## Cstf2t – Cleavage stimulation factor subunit 2 tau variant in Mus musculus

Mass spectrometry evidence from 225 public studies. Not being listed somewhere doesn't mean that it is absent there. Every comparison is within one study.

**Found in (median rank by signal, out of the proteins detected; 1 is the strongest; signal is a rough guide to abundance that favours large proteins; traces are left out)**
• round spermatids — #460 of 6100 (2 studies, 440 to 470)
• testis — #1300 of 6600 (6 studies, 1200 to 4800)
• pluripotent stem cells — #1400 of 7000 (1 study)
• posterior presomitic mesoderm — #1600 of 7400 (1 study)
• somites — #1700 of 7500 (1 study)
• anterior presomitic mesoderm — #1700 of 7500 (1 study)
• blood progenitor cells — #1800 of 8300 (1 study)
• mast cells — #1700 of 6600 (1 study)
• lung adenocarcinoma cells — #1600 of 5500 (1 study)
• spermatocytes — #1800 of 7000 (1 study)
• B16 cells — #1600 of 5600 (1 study)
• right ventricle — #1600 of 5100 (1 study)
• left atrium — #1600 of 5500 (1 study)
• spermatogonia — #1700 of 5900 (2 studies, 1300 to 2100)
• right atrium — #1700 of 5500 (1 study)
• neural stem cells — #1800 of 6000 (2 studies, 1400 to 2200)
• primary myoblasts — #1800 of 6000 (1 study)
• pancreatic cancer cells — #2100 of 7100 (1 study)
• retina — #1800 of 5300 (6 studies, 980 to 3700)
• NIH-3T3 cells — #2000 of 5700 (5 studies, 900 to 4000)
• Pfa1 cells — #1700 of 4100 (1 study)
• retinal progenitor cells — #2000 of 4700 (1 study)
• embryo — #2200 of 5700 (1 study)
• hepatoma cells — #2700 of 8600 (1 study)
• CGR8 cells — #2300 of 6000 (1 study)
• thymus — #2600 of 7900 (2 studies, 1700 to 3600)
• LLC cells — #2200 of 5500 (1 study)
• mIMCD-3 cells — #2200 of 5100 (2 studies, 1600 to 2700)
• fibroblasts — #2700 of 7900 (1 study)
• embryonic stem cells — #2300 of 5600 (17 studies, middle half 1900 to 2900)
• podocytes — #2600 of 7400 (1 study)
• B cells — #2600 of 6800 (2 studies, 1800 to 3300)
• spleen B cells — #2400 of 5900 (2 studies, 1700 to 3200)
• activated B cells — #2900 of 7800 (2 studies, 2700 to 3100)
• spleen — #3000 of 8100 (5 studies, 2700 to 6200)
• muscle stem cells — #2800 of 6900 (1 study)
• astrocytes — #2700 of 6200 (1 study)
• preMegE bone marrow progenitors — #2200 of 4200 (1 study)
• preCFU-E bone marrow progenitors — #2300 of 4400 (1 study)
• naive CD4+ T cells — #2300 of 4500 (1 study)
• hepatocytes — #2900 of 7100 (2 studies, 1700 to 4100)
• preosteoclasts — #2600 of 5600 (1 study)
• fetal liver HSPCs — #2100 of 3800 (1 study)
• cortical GFP-negative cells — #2400 of 4700 (1 study)
• hematopoietic progenitor cells — #2900 of 6600 (1 study)
• glomerulus — #2900 of 6300 (3 studies, 2300 to 3500)
• head — #2700 of 5800 (1 study)
• CD8+ T cells — #3000 of 6800 (10 studies, middle half 2500 to 4000)
• Paneth cells (Mus musculus with Salmonella enterica) — #2500 of 4600 (1 study)
• peritoneal macrophages — #3100 of 6800 (1 study)
• microglia — #3000 of 6100 (6 studies, 2300 to 3900)
• Paneth cells — #2600 of 4600 (1 study)
• B16-F10 cells — #3300 of 7400 (1 study)
• macrophages — #2900 of 5500 (2 studies, 2100 to 3800)
• CD4+ T cells — #3300 of 7100 (6 studies, 2100 to 4000)
• KPK cells — #2400 of 3700 (1 study)
• morula — #2300 of 3300 (1 study)
• neural retina — #3200 of 6200 (2 studies, 2800 to 3500)
• blastocyst — #2900 of 5200 (2 studies, 2500 to 3300)
• cerebellum — #3300 of 6600 (5 studies, 2100 to 4200)
• activated CD4+ T cells — #2900 of 4800 (1 study)
• ovary — #3400 of 6900 (2 studies, 3100 to 3800)
• Hepa 1-6 cells — #3700 of 7800 (1 study)
• bone marrow-derived macrophages — #3500 of 7000 (4 studies, 2200 to 5700)
• embryonic fibroblasts — #3500 of 6800 (13 studies, middle half 2800 to 4300)
• glomeruli — #4200 of 9700 (1 study)
• cardiac outflow tract — #3300 of 6200 (1 study)
• cortical neurons — #3300 of 6000 (5 studies, 1800 to 4200)
• Th2 cells — #3600 of 7200 (2 studies, 3100 to 4100)
• neocortex — #3100 of 5100 (1 study)
• gastruloids — #3100 of 5000 (1 study)
• pancreas — #3800 of 7400 (2 studies, 2800 to 4700)
• MutuDC cells — #3500 of 6400 (1 study)
• femur — #3500 of 6200 (1 study)
• heart — #3000 of 4600 (4 studies, 2500 to 3500)
• liver — #3600 of 6500 (13 studies, middle half 2200 to 4100)
• bone marrow monocytes — #2900 of 4200 (1 study)
• brain endothelial cells — #3800 of 7200 (1 study)
• lung — #4300 of 9100 (3 studies, 3600 to 5700)
• Th17 cells — #3500 of 6000 (1 study)
• cerebral cortex — #3700 of 6900 (6 studies, 3400 to 4200)
• IMG microglial cells — #4000 of 7700 (2 studies, 3000 to 5000)
• activated splenocytes — #3200 of 5000 (1 study)
• J774A.1 cells — #3500 of 5900 (1 study)
• kidney — #4000 of 7800 (4 studies, 3000 to 6300)
• colon — #4300 of 8800 (3 studies, 2900 to 6500)
• Ba/F3 cells — #3500 of 5700 (1 study)
• lung tumor — #3500 of 5500 (1 study)
• striatum — #4200 of 7800 (1 study)
• marginal zone B cells — #3300 of 4900 (1 study)
• splenic marginal zone B cells — #3300 of 4900 (1 study)
• neuroblastoma tumor — #4400 of 8200 (2 studies, 2800 to 5900)
• cortical neurons (Mus musculus with West Nile virus) — #3300 of 4800 (1 study)
• cytotoxic T cells — #4000 of 6700 (4 studies, 3800 to 4100)
• kidney glomerulus — #4600 of 8800 (1 study)
• embryo head — #4300 of 7400 (1 study)
• small intestine — #3600 of 5200 (1 study)
• T cells — #4100 of 6800 (2 studies, 3600 to 4600)
• lymph node T cells — #4200 of 7000 (1 study)
• γδT17 cells — #3900 of 6100 (1 study)
• brain — #4400 of 7700 (6 studies, 2600 to 5800)
• pelvis — #4000 of 6100 (1 study)
• primary neurons — #5000 of 9200 (1 study)
• forearm bone — #4200 of 6400 (1 study)
• pancreatic islets — #4500 of 7200 (2 studies, 3900 to 5100)
• immortalized bone marrow-derived macrophages — #4200 of 6300 (1 study)
• subcutaneous white adipose tissue — #4400 of 6900 (2 studies, 3700 to 5100)
• colon epithelial cells — #4400 of 6800 (1 study)
• hippocampus — #4400 of 6700 (6 studies, 1400 to 4900)
• RAW264.7 cells — #4300 of 6200 (1 study)
• lung fibroblasts — #4700 of 7100 (1 study)
• dorsal root ganglion — #5200 of 7600 (2 studies, 3600 to 6800)

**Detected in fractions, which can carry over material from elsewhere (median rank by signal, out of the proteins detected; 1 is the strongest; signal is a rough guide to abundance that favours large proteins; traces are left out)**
• pluripotent stem cells, chromatin — #380 of 5600 (1 study)
• embryonic stem cells, nuclear extract — #440 of 3800 (1 study)
• pachytene/diplotene/diakinesis spermatocytes, chromatin — #370 of 2000 (1 study)
• early differentiated embryonic stem cells, chromatin — #670 of 4200 (1 study)
• epiblast stem cells, chromatin — #750 of 4000 (1 study)
• embryonic stem cells, chromatin — #710 of 3400 (4 studies, 660 to 1000)
• embryonic stem cells, nucleus — #1000 of 6700 (1 study)

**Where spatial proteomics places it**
• nucleus, non-chromatin — E14TG2a cells
• nucleus — liver

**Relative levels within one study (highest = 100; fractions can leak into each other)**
• microglia 100, cultured microglia 31
• fractions of neural stem cells: nucleus 100, whole 31, cytosol 20

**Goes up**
• DSS colitis day 80 vs healthy, in decellularized extracellular matrix of colon from mice: 2.1× (n=5)
• CYLD-deficient vs wild-type, day 4 of reprogramming, in mouse embryonic fibroblasts and early iPSC colonies during reprogramming with Yamanaka factors: 3× (n=3)
• XO vs XX wild type, in female 1.8 XX mouse embryonic stem cells: 1.9× (n=6)
• 96 h vs 0 h, in mouse embryonic stem cell-derived gastruloids: 1.6× (n=3)
• high-fat diet-induced obesity vs chow-fed control, in inguinal white adipose tissue of adult male C57BL/6J mice: 2× (n=5)
• wild-type Citrobacter rodentium infection vs uninfected, in intestinal epithelial cells isolated from the colon of mice: 1.3× (n=2)
• Foxn1 overexpression vs GFP control, both in hypoxia, in cultured mouse keratinocytes co-cultured with dermal fibroblasts: 1.6×
• late 2-cell embryo vs late 1-cell embryo, in mouse oocytes and preimplantation embryos: 2.4× (n=3)
• early pachytene vs zygotene spermatocytes, in sorted male germ cells from mouse testis: 2.2× (n=3)

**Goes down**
• MYCi361 vs untreated, both activated, in primary B cells from mouse lymph nodes: 1.7× (n=3)
• LPS and IL-4 (24 h) vs naive, in CD19+ B cells sorted from lymph nodes of adult C57BL/6 mice: 1.8× (n=3)
• TLR9 ligand added vs none, in wild-type B cells stimulated with anti-IgM and anti-CD40, in splenic CD23+ B cells from mice, purified and stimulated in vitro: 1.4× (n=4)
• TLR9 ligand added vs none, in Rock1 knockout B cells stimulated with anti-IgM and anti-CD40, in splenic CD23+ B cells from mice, purified and stimulated in vitro: 1.4× (n=4)
• anti-IgM (40 h) vs naive, in B cells purified from lymph nodes of adult C57BL/6 mice: 1.7× (n=3)
• anti-IgM + anti-CD40 + IL-4 (40 h) vs naive, in B cells purified from lymph nodes of adult C57BL/6 mice: 1.5× (n=3)
• wild-type C. rodentium-attached cells (6 dpi) vs uninfected, in EpCAM+ colonic epithelial cells sorted from distal colon of C57BL/6 mice: 1.4× (n=3)
• CRM12 C. rodentium-attached cells (6 dpi) vs uninfected, in EpCAM+ colonic epithelial cells sorted from distal colon of C57BL/6 mice: 1.6× (n=3)
• Beng50 vs untreated, wild-type cells, in cultured mouse cells with wild-type ZNG1: quantified only in WT untreated (n=4)
• Pam3CSK4 priming then transfected Kdo2-lipid A vs untreated, in immortalized bone-marrow-derived macrophages from mice: quantified only in Untreated (n=3)
• Slc6a6 (TauT) knockout vs wild type, in Lin-negative leukemia stem cells sorted from spleens of leukemic mice: 1.6× (n=5)
• Cln3Δex7/8 homozygous vs control, at 12 months of age, in acutely isolated (CD11b MACS) microglia from mice: 1.8× (n=4)
• 4F mini-oocytes (day 21) vs in vivo fully grown oocytes, in oocyte-like cells (mini-oocytes) induced in culture from mouse embryonic stem cells vs fully grown oocytes collected from ovaries of mice: 3.1× (n=3)
• 24 h 2D culture of primary hepatocytes vs whole liver, in primary hepatocytes isolated from liver of adult male C57BL/6NTac mice and 2D-cultured vs liver of adult male C57BL/6NTac mice: 2.2× (n=8)
• human aromatase overexpression (AROM+) vs wild type, in testis of 11-month-old male mice: 5.1× (n=3)
• NHWD870 (4 mg/kg, 3 weeks) vs untreated, in testis of six-week-old male C57 mice: 1.5× (n=3)

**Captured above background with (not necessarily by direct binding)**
• UV cross-linked vs non-cross-linked, R6/2 model, in RNA-bound peptides from brain cells of 12-week-old wild-type and R6/2 Huntington's disease model mice: quantified only in HD UV (n=5)
• EU-labelled vs no-EU control, 6 h of NANOG degradation, in EU-RNA click-chemistry pull-downs from mouse embryonic stem cells: quantified only in EU 6 h (n=3)

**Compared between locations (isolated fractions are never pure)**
• kidney vs brain, in Mus musculus: 1.7× lower (n=2)
• liver vs brain, in Mus musculus: 1.6× lower (n=2)
• lung vs liver, in Mus musculus membranes: 4.1× lower (n=3)
• lung vs liver, ZT7, in Mus musculus nuclear extract: 1.8× lower (n=3)
• nucleus vs whole cell input, in mouse neural stem cells: 3.2× higher (n=4)
• nucleus vs cytosol, in mouse neural stem cells: 4.9× higher (n=4)

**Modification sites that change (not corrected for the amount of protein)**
• S579 phosphorylation (Q8C7E9): dexamethasone vs untreated, both unstimulated, in mouse 3T3-L1 adipocytes differentiated in culture: 1.5× higher (n=4)
• S579 phosphorylation (Q8C7E9): 32 °C vs 37 °C, both in 350 mOsm/l medium, in quiescent primary lung fibroblasts from mice, grown to confluence in culture: 1.3× higher (n=2)